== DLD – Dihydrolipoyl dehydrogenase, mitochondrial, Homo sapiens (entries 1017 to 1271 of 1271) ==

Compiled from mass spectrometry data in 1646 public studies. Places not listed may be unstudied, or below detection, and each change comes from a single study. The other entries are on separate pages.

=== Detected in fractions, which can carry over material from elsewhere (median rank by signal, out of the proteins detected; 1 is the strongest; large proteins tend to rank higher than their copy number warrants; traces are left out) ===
* IMR-90 cells, soluble fraction  no. 960 of 7100 (1 study)
* MDA-MB-468 cells, culture medium  no. 570 of 2400 (1 study)
* MDA-MB-231 cells, culture medium  no. 600 of 2700 (3 studies, 220 to 820)
* bone marrow mesenchymal stromal cells, culture medium  no. 520 of 1900 (1 study)
* HAP1 cells, nucleus  no. 600 of 2400 (1 study)
* SH-SY5Y cells, cell surface  no. 590 of 2300 (1 study)
* HUVEC, culture medium  no. 690 of 3100 (1 study)
* dental pulp stem cells, culture medium  no. 600 of 2300 (1 study)
* platelets, secretome  no. 550 of 1900 (1 study)
* MCF-12F cells, mitochondria  no. 580 of 2100 (1 study)
* BV-173 cells, cell surface  no. 650 of 2500 (1 study)
* 3D bone model, culture medium  no. 630 of 2300 (1 study)
* Caco-2 cells, membranes  no. 680 of 2600 (1 study)
* iPSC-derived motor neurons, synaptosomes  no. 770 of 3300 (1 study)
* stem cells from human exfoliated deciduous teeth, culture medium  no. 620 of 2100 (1 study)
* naive pluripotent stem cells, chromatin  no. 1000 of 5600 (1 study)
* HBEC34-KT cells, culture medium  no. 970 of 5000 (1 study)
* HEK293T cells, FUS droplets  no. 670 of 2400 (1 study)
* U2OS cells, microtubule-enriched residue  no. 740 of 2800 (1 study)
* HNSCC cell lines, culture medium  no. 760 of 3000 (1 study)
* IMR-90 cells, insoluble fraction  no. 1200 of 7300 (1 study)
* RS4;11 cells, cell surface  no. 700 of 2400 (1 study)
* L363 cells, cell surface  no. 820 of 3000 (1 study)
* SK-N-AS cells, plasma membrane  no. 1000 of 4400 (1 study)
* virions (Human betaherpesvirus 5 with Homo sapiens)  no. 810 of 2800 (1 study)
* metastatic melanoma tissue, extracellular vesicles  no. 1200 of 6000 (1 study)
* neuroblastoma xenograft, plasma membrane  no. 1000 of 4300 (1 study)
* BEAS-2B cells, nucleus  no. 970 of 3600 (1 study)
* U2OS cells, nucleus  no. 920 of 3100 (1 study)
* RPE1 cells, chromatin  no. 1100 of 4600 (1 study)
* 16HBE14o- cells, microvesicles (Homo sapiens with Mycobacteroides abscessus)  no. 1100 of 4500 (1 study)
* Huh7 cells, nucleus  no. 1100 of 4200 (1 study)
* BLaER1 cells, chromatin  no. 1200 of 4800 (1 study)
* ASC52telo cells, extracellular vesicles  no. 1100 of 3700 (1 study)
* HEK293T cells, microsomes  no. 1400 of 6400 (1 study)
* foreskin fibroblasts, nucleus  no. 1200 of 4500 (1 study)
* A549 cells, late endosomes (Homo sapiens with Influenza A virus)  no. 1500 of 7200 (1 study)
* MDA-MB-231 cells, cytosol  no. 1200 of 4200 (1 study)

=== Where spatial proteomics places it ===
* mitochondrion  U2OS cells, NCI-H2009 cells, Flp-In 293 cells, MRC-5 cells, fibroblasts, HFFF2 cells, liver, HEK293 cells, SGBS adipocytes, THP-1 cells, iNeurons, iPSC-CMs, CFBE41o- cells, A549 cells

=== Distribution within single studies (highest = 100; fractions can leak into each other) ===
* SK-BR-3 cells 100, HCC1187 cells 78, LCC2 cells 67, HCC1569 cells 66, down to HCC1937 cells 48
* hepatocytes 100, Kupffer cells 33, hepatic stellate cells 12, liver sinusoidal endothelial cells 12
* HL-60 cells 100, UT-7 cells 78, OCI-AML3 cells 70, NB4 cells 60, down to KG-1a cells 24
* SK-MEL-3 cells 100, G-361 cells 82, SK-MEL-1 cells 67, SH-4 cells 62, down to RPMI-7951 cells 40
* SU.86.86 cells 100, TT cells 77, KYSE-270 cells 74, COR-L24 cells 45
* Caco-2 cells membranes 100, SK-BR-3 cells membranes 71, PNT2 cells membranes 10
* fractions of trophectoderm stem cells: nanovesicles 100, whole 71, extracellular vesicles 28
* PLC/PRF/5 cells 100, HuH-1 cells 56, SNU-387 cells 54, HepG2 cells 51, down to HLE cells 24
* K562 cells 100, MCF7 cells 79, NCI-H1975 cells 62, NCI-H2030 cells 57, down to LPS141 cells 20
* AsPC-1 cells 100, PANC-1 cells 96, MIA PaCa-2 cells 64, Panc 10.05 cells 60, down to SW1990 cells 42
* PLC/PRF/5 cells 100, HuH-1 cells 56, SNU-387 cells 55, HepG2 cells 51, down to HLE cells 24
* SH-SY5Y cells 100, NLF cells 60, NBL-S cells 47
* GIN31 cells 100, GIN8 cells 93, GIN28 cells 85, astrocytes 45
* OVSAHO cells 100, KURAMOCHI cells 98, CaOV3 cells 48, JHOC-5 cells 47, down to SK-OV-3 cells 20
* bone marrow reticulocytes 100
* fractions of neural stem cells: cytosol 100, whole 94, nucleus 50
* MOLM-16 cells 100, K562 cells 89, NOMO-1 cells 39
* MCF10A cells 100, MDA-MB-231 cells 51, BT-549 cells 48
* fractions of HEK293T cells: whole 100, microsomes 36, REEP5-positive ER membrane vesicles 29
* fractions of aorta: anion exchange late peak 100, whole extract 13, heparin cation exchange peak 5
* fractions of MDA-MB-231 cells: motile vesicles 100, blebbisomes 42, large extracellular vesicles 20, small extracellular vesicles 1

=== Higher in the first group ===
* human ASC/TERT1 adipose-derived mesenchymal stem cells carrying an empty vector | osteogenic induction for 14 days vs growth medium (day 0), mock control cells | 2.1-fold (n=3)
* human bone marrow-derived mesenchymal stromal cells expanded in culture | adipogenic differentiation (14 days) vs undifferentiated | 1.7-fold (n=5)
* cortical neurons differentiated from human induced pluripotent stem cells vs neural progenitor cells differentiated from human induced pluripotent stem cells | neurons vs neural progenitor cells | 1.5-fold (n=6)
* 10-week cortical organoids differentiated from human induced pluripotent stem cells vs human induced pluripotent stem cells (UCLiOO017-A-1 line) | cortical organoids (IDMA medium) vs undifferentiated iPSCs | 2.4-fold (n=3)
* 10-week cortical organoids differentiated from human induced pluripotent stem cells vs human induced pluripotent stem cells (UCLiOO017-A-1 line) | cortical organoids (BrainPhys medium) vs undifferentiated iPSCs | 3.1-fold (n=3)
* human neocortex-derived neuroepithelial stem cell cultures | 60 days of differentiation vs undifferentiated stem cells | 1.9-fold (n=3)
* human neocortex-derived neuroepithelial stem cell cultures | 90 days of differentiation vs undifferentiated stem cells | 1.6-fold (n=3)
* human neocortex-derived neuroepithelial stem cell cultures | 120 days of differentiation vs undifferentiated stem cells | 2.4-fold (n=2)
* adipocytes differentiated in culture from stromal vascular fraction cells of human subcutaneous adipose tissue | rosiglitazone vs solvent control | 4.9-fold (n=7)
* conditioned medium of human DiFi colorectal cancer cells | 3D bioreactor vs 2D plate culture, exomeres | 4.1-fold (n=3)
* conditioned medium of human DiFi colorectal cancer cells | 3D bioreactor vs 2D plate culture, supermeres | 3.4-fold (n=3)
* culture medium of human HaCaT keratinocytes | V8 protease (24 h) vs vehicle control | 1.8-fold (n=5)
* human HCC827 lung adenocarcinoma cells | gefitinib-resistant HCC827/GR vs parental HCC827 | 2.2-fold (n=3)
* human Flp-In T-REx HEK293 cells inducibly expressing V5-FLAG-tagged GCase or empty vector | E326K GCase overexpression vs empty vector | 1.7-fold (n=2)
* human Flp-In T-REx HEK293 cells inducibly expressing V5-FLAG-tagged GCase or empty vector | L444P GCase overexpression vs empty vector | 1.5-fold (n=2)
* human HEK293 cells | alternative oxidase expression vs none, in COX4I1/COX4I2 knockout cells | 2.2-fold (n=3, technical repeats)
* human HEK293 cells | alternative oxidase expression vs none, in COX6B1 knockout cells | 2.5-fold (n=3, technical repeats)
* human HEK293 cells | MVO26630 (AEP inhibitor, 24 h) vs untreated | 1.7-fold (n=3)
* human HEK293 cells | AOX expression in COX6B1 knockout vs COX6B1 knockout | 2.7-fold (n=3)
* human hematopoietic stem cells cultured ex vivo | day 11 vs day 7 of culture | 1.8-fold (n=4)
* human embryonic stem cell-derived skeletal muscle myotubes (GENEA016 line) differentiated in culture | testosterone, follistatin and myokine cocktail combined vs untreated | 1.6-fold (n=3)
* human HMC3 microglial cells | narciclasine (24 h) vs DMSO | 1.7-fold (n=3)
* human HMC3 microglial cells | Torin2 (24 h) vs DMSO | 1.8-fold (n=3)
* human HT-1080 fibrosarcoma cells | RSL3 vs vehicle (DMSO) | 1.3-fold (n=3)
* human imBMEP-A immortalized bone marrow erythroid progenitor cells | day 7 vs day 0 of differentiation | 1.9-fold (n=8)
* NP-40-insoluble fraction of human IMR90 lung fibroblasts | replicative senescent vs proliferative | 1.8-fold (n=4)
* NP-40-insoluble fraction of human IMR90 lung fibroblasts | replicative senescent vs proliferative, both ATP-supplemented | 1.5-fold (n=4)
* H9 human embryonic stem cells differentiating into induced neurons by NGN2 induction | day 10 vs day 0 of neuronal differentiation | 1.3-fold (n=2)
* human iPSC-derived NGN2-induced glial-free excitatory neurons (igNeurons) differentiated from iPSCs | 9 days of differentiation vs undifferentiated iPSCs | 2.3-fold (n=3)
* human iPSC-derived NGN2-induced glial-free excitatory neurons (igNeurons) differentiated from iPSCs | day 40 neurons vs undifferentiated iPSCs | 4.2-fold (n=3)
* human iPSC-derived cells carrying doxycycline-inducible NGN2, cultured feeder-free | day 7 of neuronal induction vs undifferentiated iPSCs | 2.1-fold (n=3)
* human iPSC-derived cells carrying doxycycline-inducible NGN2, cultured feeder-free | day 14 of neuronal induction vs undifferentiated iPSCs | 2.3-fold (n=3)
* infrarenal abdominal aorta tissue from human adults | aneurysm tissue without thrombus vs control aorta | 1.8-fold (n=5)
* human iPSC-derived cardiomyocytes | day 60 vs day 5 of maturation, wild type | 5.5-fold (n=3)
* human iPSC-derived cardiomyocytes | day 60 vs day 5 of maturation, cTnC D65A mutant | 2.7-fold (n=3)
* human KOLF2.1J iPSCs differentiated into neurons in culture | day 7 of neuronal differentiation vs undifferentiated iPSCs | 1.6-fold (n=5)
* human KOLF2.1J iPSCs differentiated into neurons in culture | day 10 of neuronal differentiation vs undifferentiated iPSCs | 1.8-fold (n=5)
* human KOLF2.1J iPSCs differentiated into neurons in culture | day 14 of neuronal differentiation vs undifferentiated iPSCs | 1.6-fold (n=5)
* human KOLF2.1J iPSCs differentiated into neurons in culture | day 21 of neuronal differentiation vs undifferentiated iPSCs | 1.7-fold (n=5)
* human KOLF2.1J iPSCs differentiated into neurons in culture | day 28 of neuronal differentiation vs undifferentiated iPSCs | 1.8-fold (n=5)
* human NGN3-inducible iPSC-derived neurons (NGN3m line) differentiated in culture | day 5 vs day 0 of doxycycline-induced NGN3 differentiation | 2.1-fold (n=3)
* human NGN3-inducible iPSC-derived neurons (NGN3m line) differentiated in culture | day 5 vs day 3 of doxycycline-induced NGN3 differentiation | 1.6-fold (n=3)
* human Ff-I01 iPSCs differentiated into hepatocyte-like cells in 2D culture | day 7 of differentiation vs day 0 iPSCs | 1.5-fold (n=3)
* human Ff-I01 iPSCs differentiated into hepatocyte-like cells in 2D culture | day 13 of differentiation vs day 0 iPSCs | 1.8-fold (n=3)
* human Ff-I01 iPSCs differentiated into hepatocyte-like cells in 2D culture | day 17 of differentiation vs day 0 iPSCs | 3.4-fold (n=2)
* human Ff-I01 iPSCs differentiated into hepatocyte-like cells in 2D culture | day 21 of differentiation vs day 0 iPSCs | 2.5-fold (n=3)
* human jejunal enteroids derived from adult stem cells | basal-out suspension culture vs Matrigel culture, both in differentiation medium for 6 days | 1.7-fold (n=4)
* human jejunal enteroids derived from adult stem cells | apical-out suspension culture vs Matrigel culture, both in differentiation medium for 6 days | 2.3-fold (n=4)
* human K562 cells with SNORD91A gene inactivated | PMA vs untreated, in SNORD91A-inactivated cells | 1.6-fold (n=4)
* immortalized human KM155C25 skeletal muscle satellite cells | differentiation day 1 (24 h) vs proliferating myoblasts (day -1) | 1.3-fold (n=3)
* immortalized human KM155C25 skeletal muscle satellite cells | differentiation day 2 (48 h) vs proliferating myoblasts (day -1) | 1.4-fold (n=3)
* immortalized human KM155C25 skeletal muscle satellite cells | differentiation day 3 (72 h) vs proliferating myoblasts (day -1) | 1.5-fold (n=3)
* immortalized human KM155C25 skeletal muscle satellite cells | differentiation day 4 (96 h) vs proliferating myoblasts (day -1) | 1.6-fold (n=3)
* human LM3 hepatocellular carcinoma cells | MALAT1 knockdown vs negative control | 1.6-fold (n=3)
* human LNCaP prostate cancer cells vs human RWPE-1 benign prostate epithelial cells | LNCaP prostate cancer cells vs benign RWPE-1 cells, both in MEM | 2.1-fold (n=3)
* human LNCaP cells | compound T (48 h) vs DMSO | 1.7-fold (n=3)
* human MCF-7 breast cancer cells FACS-sorted from 3D spheroids | co-culture with neural progenitor cells vs spheroids alone | 1.4-fold (n=4)
* human MDA-MB-231 breast cancer cells | palbociclib (7 days) vs DMSO, in serum-containing medium | 1.5-fold (n=2)
* human MDA-MB-231 breast cancer cells | palbociclib (7 days) vs DMSO, serum-free medium for the last 24 h | 1.5-fold (n=3)
* serum-free culture medium of human MDA-MB-231 breast cancer cells | palbociclib (7 days) vs DMSO | 2.1-fold (n=3)
* human MDA-MB-231 triple-negative breast cancer cells | radioresistant vs parental (radiosensitive) | 2.2-fold (n=3)
* human MM.1S multiple myeloma cells | E14 (1 µM, 18 h) vs DMSO | 2-fold (n=4)
* human MOLM-14 acute myeloid leukemia cells | 100 nM crenolanib vs DMSO control | 1.4-fold (n=3)
* human MOLM-14 acute myeloid leukemia cells | crenolanib plus HPI-1 combination vs DMSO control | 1.3-fold (n=3)
* human OMM2.5 uveal melanoma cells expressing Cas9 with a doxycycline-inducible CDS2 sgRNA | doxycycline-induced CDS2 knockout vs DMSO vehicle | 1.3-fold (n=3)
* human PANC-1 pancreatic cancer cells | RMC-7977 (168 h) vs DMSO | 1.6-fold (n=3)
* pancreatic cells differentiated in vitro from human embryonic stem cell line HUES8 | day 59 duct-like organoids vs day 13 pancreatic progenitors | 1.4-fold (n=3)
* conditioned medium of human pancreatic stellate cells | crenolanib vs PDGFB | 1.6-fold (n=3)
* human PaTu-8988T pancreatic cancer cells | 5 uM brequinar (24 h) vs DMSO | 1.3-fold (n=3)
* human ReNcell neural stem cells differentiated into neurons | day 8 vs day 0 of neuronal induction, 3D culture | 1.4-fold (n=2)
* in vitro differentiated human SGBS adipocytes | 10 µM TBBPA vs DMSO (8 days) | 1.6-fold (n=4)
* human SH-SY5Y neuroblastoma cells | retinoic acid in 10% FBS for 6 days vs undifferentiated | 1.7-fold (n=3)
* skin tape strips from adults with moderate-to-severe atopic dermatitis, abrocitinib arm | abrocitinib 4 weeks vs before treatment, lesional skin | 2.5-fold (n=11)
* patient-derived SU-DIPGXIII diffuse midline glioma cells | FB23-2 (8 µM, 24 h) vs DMSO | 1.7-fold (n=3)
* human SW620 colorectal cancer cells | oxaliplatin vs untreated, both with scramble siRNA | 1.8-fold (n=3)
* human SW620 colorectal cancer cells | oxaliplatin vs untreated, both with OGT knockdown | 2.3-fold (n=3)
* in vitro stimulated primary human T cells | chronic vs acute stimulation at day 8 | 1.6-fold (n=3)
* human THP-1 cells | Semliki Forest virus infection vs mock | 1.7-fold (n=4)
* PMA-differentiated human THP-1 macrophages | MVA infection (12 h) vs mock-infected (12 h) | 1.4-fold (n=2)
* PMA-differentiated human THP-1 macrophages | MVA infection with cytosine arabinoside (12 h) vs mock-infected (12 h) | 1.4-fold (n=2)
* PMA-differentiated human THP-1 macrophages vs human THP-1 cells | PMA-differentiated M0 macrophages vs undifferentiated THP-1 monocytes | 2.1-fold (n=3)
* chromatin fraction of human U2OS cells | H2O2 (60 min) vs untreated | 2.1-fold (n=4)
* tissue-engineered human veins | reconditioning with whole blood vs decellularized | 3.5-fold (n=15)

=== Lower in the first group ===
* human A375 melanoma cells | riboflavin-deficient vs 1 µM riboflavin medium, 96 h | 4.1-fold (n=5)
* human A375 melanoma cells | riboflavin-deficient vs 1 µM riboflavin medium, 144 h | 7.2-fold (n=5)
* albumin-depleted amniotic fluid from pregnant women | about 31-33 weeks vs about 26 weeks of gestation | 1.3-fold (n=7)
* human BT-549 breast cancer cells vs human MCF-10A breast epithelial cells | BT-549 triple-negative breast cancer cells vs non-tumorigenic MCF-10A cells | 2-fold (n=9)
* human C3A hepatocellular carcinoma cells | 3D culture vs 2D culture | 1.7-fold (n=3)
* engineered cardiac microtissues from human embryonic stem cell-derived cardiomyocytes and fibroblasts | hESC-macrophage engraftment vs no macrophages, day 3 | 1.5-fold (n=7)
* engineered cardiac microtissues from human embryonic stem cell-derived cardiomyocytes and fibroblasts | hESC-macrophage engraftment vs no macrophages, day 14 | 1.6-fold (n=9)
* colorectal adenocarcinoma tissue of colorectal cancer patients vs colonic mucosa of colorectal cancer patients | colorectal adenocarcinoma vs matched benign colonic mucosa | 1.5-fold (n=15)
* human CRL-1620 brain cancer cells | Plasmax vs DMEM culture medium | 1.8-fold (n=3)
* normal human dermal fibroblasts cultured in vitro | conversion into adipocyte-like cells vs non-converted fibroblasts | 2.2-fold (n=6)
* human SH-SY5Y cells differentiated into sensory-like neurons | cAmbly vs untreated | 3.1-fold (n=5)
* human DU145 prostate cancer cells | GC7 vs untreated | 6.2-fold (n=3)
* mitochondria isolated from human HEK293 cells | GTPBP8 knockout vs wild type | 2.3-fold (n=3)
* human HEK293 cells | COX6B1 knockout vs wild type | 3.3-fold (n=3)
* human HEK293 cells | ATP5F1B knockout vs wild type | 2.2-fold (n=3)
* human HEK293T cells | NDUFA8 knockout vs wild type | 1.7-fold (n=3)
* human HEK293T cells | NDUFAF1 knockout vs wild type | 1.7-fold (n=3)
* human HEK293T cells | NDUFB10 knockout vs wild type | 1.6-fold (n=3)
* human HEK293T cells | NDUFS2 knockout vs wild type | 1.7-fold (n=3)
* human HEK293T cells | MG132 vs DMSO in cysteine-free medium | 1.6-fold (n=4)
* human HEK293T cells | MLN4924 vs DMSO in cysteine-free medium | 2.1-fold (n=4)
* immature hepatocytes (day 16 of differentiation) derived from human embryonic stem cells | HNF4A DNA-binding domain deletion vs wild type, at day 16 | 2.3-fold (n=4)
* human HT-29 colorectal adenocarcinoma cells | 50 µM mitragynine (24 h) vs DMSO vehicle | 1.9-fold (n=5)
* lysosomes isolated by Lyso-IP from human K562 CRISPRi cells (total lysosomal extract) | MYLIP knockdown vs non-targeting control | 1.4-fold (n=3)
* formalin-fixed paraffin-embedded kidney explant tissue from humans | diabetic kidney disease vs non-diseased kidney | 1.6-fold (n=5)
* liver tissue from patients with hepatocellular carcinoma | hepatocellular carcinoma tumor vs adjacent non-tumor tissue | 1.7-fold (n=124)
* formalin-fixed paraffin-embedded liver tissue from patients with hepatocellular carcinoma | lymphocyte-rich hepatocellular carcinoma vs adjacent normal tissue | 2.1-fold (n=13)
* membrane proteins from human lung adenocarcinoma cell lines | CL1-5 cell line vs CL1-0 cell line | 1.6-fold (n=3)
* human MCF-7 breast cancer cells | Melbourne Medium vs conventional DMEM, both in 2D culture | 1.8-fold (n=4)
* human MDA-MB-231 triple-negative breast cancer cells | TR-57 (150 nM, 48 h) vs DMSO vehicle | 4.1-fold (n=11)
* human MDA-MB-231 breast cancer cells vs human MCF-10A breast epithelial cells | MDA-MB-231 triple-negative breast cancer cells vs non-tumorigenic MCF-10A cells | 2-fold (n=9)
* WHO grade I meningioma tumour tissue from patients | formalin-fixed paraffin-embedded vs fresh frozen preservation | 1.8-fold (n=8)
* primary human monocyte-derived macrophages differentiated in vitro from blood CD14+ monocytes | M2c (M-CSF, then IL-10) vs M1 (GM-CSF, then LPS and IFN-γ) | 2.1-fold (n=4)
* human monocyte-derived macrophages | metformin vs no metformin, both with IFN-gamma | 2.4-fold (n=8)
* formalin-fixed paraffin-embedded pancreas tissue from people | pancreatoblastoma vs normal | 2.3-fold (n=9)
* formalin-fixed paraffin-embedded pancreas tissue from people | pancreatic ductal adenocarcinoma vs normal | 2.1-fold (n=9)
* full-thickness skin biopsies from leg wounds of healthy older adults | 7 days after wounding vs 1 day after wounding | 1.5-fold (n=14)
* sonicate fluid from arthroplasty components removed at revision surgery from people | periprosthetic joint infection vs non-infectious arthroplasty failure | 3-fold (n=24)
* sputum of adults and adolescents | primary ciliary dyskinesia vs cystic fibrosis before therapy | 1.7-fold (n=29)
* human SW1222 colorectal cancer cells | hypoxia vs normoxia, both at pH 7.4 | 1.7-fold (n=3)
* culture supernatant of human U937 cells | TNF plus Smac mimetic plus IDN-6556 (3 h) vs untreated | 2-fold (n=4)
* culture supernatant of human U937 cells | IDN-6556 added to TNF plus Smac mimetic (3 h) | 2.4-fold (n=4)
* culture supernatant of human U937 cells | TNF plus Smac mimetic plus IDN-6556 (7 h) vs untreated | 3.1-fold (n=4)

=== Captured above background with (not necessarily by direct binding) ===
* co-immunoprecipitations from human A549-ACE2 cells | anti-SND1 pull-down vs IgG, uninfected cells | 18-fold (n=2)
* co-immunoprecipitations from human A549-ACE2 cells | anti-SND1 pull-down vs IgG, SARS-CoV-2 infected cells | 15-fold (n=2)
* anti-HA pull-downs of lysate from human BT549 breast cancer cells | HA-Ub-VME probe pull-down vs no-probe control | 2-fold (n=2)
* human cerebrospinal fluid peptides in the flow-through of mixed-mode anion exchange glycopeptide enrichment | nanoparticle set A enrichment vs no nanoparticles | 8.6-fold (n=2)
* immunoprecipitates from human chronic lymphocytic leukemia cells vs immunoprecipitates from human B-cell lysates | TCL1A antibody pull-down vs IgG isotype control | 3.8-fold (n=3)
* lysosome immunoprecipitates (LysoIP, HA-tagged) from patient-derived glioblastoma stem-like cells vs FLAG-tag control immunoprecipitates from patient-derived glioblastoma stem-like cells | HA lysosome IP vs FLAG control IP, both DMSO-treated | 2.7-fold (n=4)
* streptavidin pull-downs of biotinylated proteins from human HCT116 cells | BioID2-CLUH vs GFP-BioID2 | 31-fold (n=3)
* immunoprecipitates from human HCT116 cells | anti-HUWE1 pull-down vs IgG control, in parental cells | 3.4-fold (n=3)
* immunoprecipitates from human HCT116 cells | anti-HUWE1 pull-down vs IgG control, in HUWE1-WT cells | 4.5-fold (n=3)
* immunoprecipitates from parental human HCT116 cells | HUWE1 pull-down vs IgG control, parental cells | quantified only in Parental HUWE1 IP (n=3)
* immunoprecipitates from human HCT116 cells with the wild-type HUWE1 cysteine re-introduced at the endogenous locus | HUWE1 pull-down vs IgG control, HUWE1-WT cells | quantified only in WT HUWE1 IP (n=3)
* Strep-Tactin pull-downs from human HEK293 Flp-In T-REx cells stably expressing Strep-HA tagged bait proteins | PP1alpha pull-down vs GFP alone | 5.7-fold (n=3)
* streptavidin pull-downs of probe-labeled proteins from HEK293 cell lysate | 10 µM P4:30 probe vs DMSO without probe | 3.1-fold (n=4, technical repeats)
* streptavidin pull-downs of probe-labelled HEK293 cell lysate | alkyne probe ABP816 pull-down vs DMSO | quantified only in Probe ABP816 (n=3)
* streptavidin pull-downs of probe-labelled HEK293 cell lysate | alkyne probe ABP865 pull-down vs DMSO | quantified only in Probe ABP865 (n=3)
* anti-HA immunoprecipitates from human HEK293 Flp-In T-REx FAM136A knockout cells grown on glucose | HA-CCDC127 pull-down vs mock, both in FAM136A knockout cells | 2.2-fold (n=4)
* antibody-guided proximity-labeling pull-downs from human HEK293T cells | anti-SSBP1 antibody vs control IgG | 6.8-fold (n=3)
* endogenous immunoprecipitations from human HEK293T cells | ASH2L IP vs IgG control IP | quantified only in ASH2L IP (n=3)
* anti-HA pull-downs from human HEK293T cells | HA-NS1 (F103/M106, G184) pull-down vs untransfected control | 3.8-fold (n=4)
* anti-HA pull-downs from human HEK293T AIFM1 knockout cells | AIFM1-HA pull-down vs mock | quantified only in AIFM1-HA (n=4)
* nuclear extracts of human embryonic stem cell-derived retinal pigmented epithelium (hES-RPE) cells | BRG1 immunoprecipitation vs IgG control | quantified only in BRG1 IP (n=3)
* streptavidin pull-downs of biotinylated proteins from human MDA-MB-231 cells expressing myc-BioID2, grown with biotin | BioID2-NRBP1 pull-down vs BioID2 alone | 3-fold (n=3)
* anti-HA pull-downs from human SH-SY5Y neuroblastoma cell lysates | HA-Ub-PA probe pull-down vs no-probe control | 2.1-fold (n=2)
* streptavidin pull-downs of biotinylated proteins from human U87-MG cells expressing doxycycline-induced MX2 constructs with TurboID | MX2-TurboID fusion vs TurboID released from MX2 (T2A control), both infected with HSV-1 | 3.5-fold (n=4)

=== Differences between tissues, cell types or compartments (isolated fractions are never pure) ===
* Homo sapiens A549 cells | late vs early endosomes, infected without amphotericin B | 3.6-fold higher (n=3)
* Homo sapiens | primary adipocytes vs stromal vascular fraction | 1.6-fold higher (n=7)
* guanidine-HCl extracts of thoracic aortic aneurysm tissue from patients | anion exchange late peak vs protein extract | 7.2-fold higher (n=4)
* extracellular vesicles isolated by density gradient from postmortem brain tissue of individuals with Alzheimer's disease | density fraction 4 (endo-lysosomal-enriched EVs) vs fraction 1 (plasma membrane-enriched EVs) | 1.9-fold lower (n=8)
* extracellular vesicles isolated by density gradient from postmortem brain tissue of individuals with Alzheimer's disease | density fraction 7 (mitochondria-enriched EVs) vs fraction 4 (endo-lysosomal-enriched EVs) | 2.2-fold higher (n=8)
* archival FFPE triple-negative breast cancer tissue, laser-microdissected cellular neighborhoods | immune-enriched vs tumor-enriched cellular neighborhood | 1.5-fold lower (n=4)
* Homo sapiens CD4+ T cells | membrane/organelle fraction vs cytosol, resting cells | 4.9-fold higher (n=3)
* cortical brain tissue of healthy adult humans | isolated cerebral vessels vs bulk cortical tissue | 2-fold lower (n=4)
* Homo sapiens cultured cells | nucleus vs cytoplasm in mock-infected cells | 5.7-fold lower (n=4)
* conditioned medium of human DiFi colorectal cancer cells | exomeres vs extracellular vesicle pellet, 2D culture | quantified only in Exomere 2D (n=3)
* conditioned medium of human DiFi colorectal cancer cells | supermeres vs extracellular vesicle pellet, 2D culture | quantified only in Supermere 2D (n=3)
* conditioned medium of human DiFi colorectal cancer cells | exomeres vs extracellular vesicle pellet, 3D culture | 3.1-fold higher (n=3)
* conditioned medium of human DiFi colorectal cancer cells | supermeres vs extracellular vesicle pellet, 3D culture | 2.8-fold higher (n=3)
* laser-capture microdissected formalin-fixed lung tissue from humans | epithelium overlying fibroblastic foci vs IPF alveoli | 1.5-fold lower (n=11)
* Homo sapiens foreskin fibroblasts | nuclear vs cytoplasmic fraction, mock-infected | 1.5-fold lower (n=3)
* Homo sapiens | HCT116 vs HCT15 cells, both with BSA vehicle | 1.7-fold higher (n=6)
* Homo sapiens HEK293F cells | nuclear fraction vs cytoplasmic fraction | 4.6-fold lower (n=4)
* human HEK293T cells expressing cleavable epitope-tagged REEP5 | microsomes vs cell lysate | 3-fold lower (n=3)
* human HEK293T cells expressing cleavable epitope-tagged SEC61b | microsomes vs cell lysate | 2-fold lower (n=3)
* Homo sapiens | hepatic stellate cells vs hepatocytes | 7.8-fold lower (n=3)
* Homo sapiens | HepG2 cells vs PH5CH hepatocytes | 1.5-fold higher (n=3)
* Homo sapiens | HT-29 cells vs iPSCs | 1.4-fold higher (n=3)
* extracellular vesicles from conditioned medium of human Jurkat cells | 30,000 g pellet vs 10,000 g pellet | 2.7-fold lower (n=3)
* Homo sapiens | KURAMOCHI vs NIHOVCAR3 cells | 3.1-fold higher (n=6)
* Homo sapiens | KURAMOCHI vs CAOV3 cells | 2-fold higher (n=6)
* Homo sapiens | liver sinusoidal endothelial cells vs hepatocytes | 8.4-fold lower (n=3)
* Homo sapiens | MCF-7 vs HEK293 cells | 1.7-fold higher (n=3)
* extracellular vesicles from human MDA-MB-231 breast cancer cells | MoVes vs small EVs | 120-fold higher (n=3)
* human neural stem cells | nucleus vs whole cell input | 1.8-fold lower (n=4)
* human neural stem cells | nucleus vs cytosol | 1.9-fold lower (n=4)
* Homo sapiens | hSYN1::dTomato+ neurons vs SOX2::EGFP+ progenitors at day 40 | 1.4-fold higher (n=3)
* Homo sapiens | hSYN1::dTomato+ neurons vs SOX2::EGFP+ progenitors at day 60 | 1.4-fold higher (n=3)
* Homo sapiens | hSYN1::dTomato+ neurons vs SOX2::EGFP+ progenitors at day 90 | 1.5-fold higher (n=3)
* Homo sapiens | hSYN1::dTomato+ neurons vs SOX2::EGFP+ progenitors at day 120 | 1.3-fold higher (n=3)
* Homo sapiens | stroma vs tumor epithelium | 2.8-fold lower (n=15)
* Homo sapiens | PC3 vs 22RV1 cells, both vehicle controls in full medium | 2.4-fold higher (n=2)
* Homo sapiens | RKO cells vs iPSCs | 1.4-fold higher (n=3)
* Homo sapiens | subacromial bursa vs supraspinatus tendon | 2.4-fold higher (n=7)
* human SW480 colorectal cancer cells | small extracellular vesicles vs cell lysate | quantified only in SW480 lysate (n=3)
* human SW480 colorectal cancer cells | small membrane-bound remnants vs cell lysate | 8.5-fold lower (n=3)
* human SW620 colorectal cancer cells | small membrane-bound remnants vs cell lysate | 4.9-fold lower (n=3)
* Homo sapiens trophectoderm stem cells | extracellular vesicles vs whole cell lysate | 2.3-fold lower (n=6)
* laser-microdissected formalin-fixed post-mortem human brain tissue | white matter vs cortex in control brain | 1.8-fold lower (n=3)

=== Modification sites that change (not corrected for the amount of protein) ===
* K143 acetylation (P09622): human JJN3 multiple myeloma cells | KANSL2 knockout vs wild type | 1.5-fold lower (n=4)
* S502 phosphorylation (P09622): left ventricle myocardium of adult humans | advanced heart failure vs non-failing control | 2.4-fold lower (n=8)